ttr-21 (TransThyretin-Related family domain) in Caenorhabditis elegans

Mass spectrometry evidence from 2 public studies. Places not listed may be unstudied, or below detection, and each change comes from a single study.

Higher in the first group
  whole L1 larvae of Caenorhabditis elegans (wild type N2) | UV-B (60 mJ/cm2, 6 h) vs mock treatment | 2.1x (n=5)
  whole L1 larvae of Caenorhabditis elegans lin-52(n771) mutants | UV-B (60 mJ/cm2, 6 h) vs mock treatment | 1.7x (n=5)
  whole 4-day-old adult Caenorhabditis elegans EG1285 unc-47p::GFP GABAergic reporter worms | 200 µg/mL silica nanoparticles vs water mock control | quantified only in silica NPs (n=6)